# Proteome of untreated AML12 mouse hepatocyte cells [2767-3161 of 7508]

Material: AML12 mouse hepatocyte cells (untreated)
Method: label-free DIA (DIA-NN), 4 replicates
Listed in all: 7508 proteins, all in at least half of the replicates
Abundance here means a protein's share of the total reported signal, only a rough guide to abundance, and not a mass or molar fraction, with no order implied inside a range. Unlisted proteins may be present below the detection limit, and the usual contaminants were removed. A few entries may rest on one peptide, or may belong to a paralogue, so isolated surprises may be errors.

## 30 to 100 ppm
Abraxas2; Acbd5; Acy3; Adprh; Adprs; Afg3l1; Agpat2; Ahctf1; Ak6; Alg2; Amdhd2; Amfr.
Anapc4; Ank3; Ano10; Ap1g2/Ap1g1; Arfgap3; Arhgef18; Arih1; Arrb1; Asb6; Ascc2; Aspscr1; Ate1.
Atp2a3; Atp6v1f; Atxn2; B4galnt1; Babam2; Bckdhb; Bin2/Bin1; Bloc1s2; Brcc3; Brox; Ca13; Casd1.
Ccdc43; Ccdc9; Ccn2; Cdh2; Cdk11b; Cdk18; Cdk5; Cdkn1a; Celf2; Chaf1b; Chkb; Cip2a.
Clasp1; Clip1; Clybl; Cmtr1; Coa7; Cog5; Commd4; Commd5; Cox15; Cox7c; Cpox; Cpsf2.
Cpt2; Crnkl1; Csad; Cstf2t; Ctcf; Ctr9; Ctsh; Cul4a; Dcakd; Ddx20; Ddx49; Ddx52.
Dhx29; Dhx30; Dnajc1; Dnph1; Dock1; Dok1; Dpf2; Dpp7; Dusp3; Eci2; Eed; Ei24.
Emc10; Erap1; Erbb2/Egfr; Erbin; Erc1; Erc2/Erc1; Esyt1; Exoc1; Exoc5; Exoc8; Exosc6; Fam107b.
Fam83h; Fam91a1; Fosl1; Gabpa; Galnt2; Galnt3; Gamt; Gca; Gfm2; Gga1; Gipc1; Gltp.
Gmip; Gna13; Gng5; Gnpnat1; Golim4; Gopc; Gorasp1/Gorasp2; Gpaa1; Gpam; Gpr39; Gripap1; Gsk3a/Gsk3b.
Gstm5; Gstz1; Gtf2a2; Gtf2b; Gtf2f1; Hbs1l; Hcls1; Hdhd2; Hdhd3; Hexb; Hmox1; Hmox2.
Hook2; Hras; Il10rb; Ilvbl; Inf2; Ipo11; Irgq; Isg20; Isoc1; Itm2b; Kcna10; Kif2c.
Kif3c/Kif3b; Kifc1; Klc1; Klhdc4; Klhl9/Klhl13; Lancl1; Lancl2; Las1l; Lbp; Ldlrap1; Lgalsl; Lpcat4.
Lrba; Lrrfip2; Lsg1; Lsm7; Mad1l1; Mafg/Maff/Mafk; Man1a1; Man2b2; Man2c1; Map2k2; Map3k20; Mapk9.
Marchf5; Marcksl1; Mbd3; Mepe; Mfap1a/Mfap1b; Mia2; Mix23; Mmgt1; Morc2a; Mpc2; Mprip; Mre11.
Mrfap1; Mrpl1; Mrpl16; Mrpl23; Mrpl24; Mrps18a; Mrps21; Mrps25; Mrps28; Mrps7; Mrps9; Mt-Cyb.
Mtnd1; Mtnd4; Mtpap; Mtx2; Myh14; Mylk; Myo3b; Myo5a; Myo7a; Myrf; Nat2; Nck1.
Nck2/Nck1; Ndrg3; Ndufa6; Ndufaf7; Ndufb9; Ndufc2; Ndufs5; Necap1; Necap2; Nenf; Nepro; Nfs1.
Nle1; Nme3; Noc3l; Noc4l; Nol9; Npc1l1; Nptn; Nsmce3; Ntmt1; Nudt14; Nudt3; Nup58.
Nup85; Osbpl8; Otud4; Paf1; Pak3/Pak2; Palmd; Pank2/Pank1/Pank3; Pard6b; Pbrm1; Pcbd2; Pdcd4; Pdxk.
Pdzd8; Pecr; Pef1; Pggt1b; Phlda3; Phldb2; Pigt; Pilrb2/Pilra; Pkn2; Plaur; Plod1; Pml.
Pnkp; Pole; Pole3; Polr1a; Polr1d; Polr2g; Polr2l; Polr3c; Pon3; Porcn; Ppie; Ppil3.
Ppip5k1/Ppip5k2; Ppm1a; Ppp2r1b; Ppp2r5e; Ppp3ca; Ppp4r1; Prim2; Prkci; Prpf4; Prrc1; Psmg3; Ptgr2.
Ptp4a2/Ptp4a1; Ptpn2; Qtrt1; Rab27b; Racgap1; Rap2c; Rbm22; Rbm28; Rbm42; Rbm7; Rbpms2/Rbpms; Rhag.
Rnf20; Rnf40; Rp2; Rpa3; Rpap3; Rps6ka3; Rrp15; Rrp1b; Rrp8; Rtf1; Rufy1; Safb2.
Sbno1; Scrn2; Sdhaf4; Sdhd; Sec62; Seh1l; Sephs2; Sft2d2; Sik3; Slc12a6/Slc12a4; Slc25a22; Slc30a7.
Slc35b1; Slx9; Smad3; Smarcc2; Snap29; Snapin; Snca; Snx15; Snx27; Snx4; Sorbs1; Sord.
Spag7; Spag9/Mapk8ip3; Spart; Spats2l; Spg21; Sppl2a; Sptlc2; Stam; Stambpl1; Stat1; Stat6; Strn.
Strn3; Stx8; Swi5; Sypl1; Syvn1; Taco1; Tango2; Taok1/Taok3; Tax1bp1; Tex10; Tex13c1; Tfip11.
Thoc5; Tigar; Tlcd1; Tm9sf1; Tmem19; Tmem87a; Tmf1; Tmlhe; Tns3; Trappc2l; Trmt1; Trmt6.
Trmt61a; Tsen34; Tssc4; Txndc9; Ube2d1; Ube2q1/Ube2q2; Ube2s; Ubqln4; Uevld; Uqcrq; Usp15; Vamp5.
Vma21; Vps11; Vps16; Vps35l; Vps4a; Vti1a; Vwa8; Washc1; Wdr11; Wdr13; Wdr46; Wdr74.
Wipi2; Wiz; Xab2; Xpo4; Xrcc1; Xylb; Yars2; Zc3h18; Zfr; Znf593; Znhit2.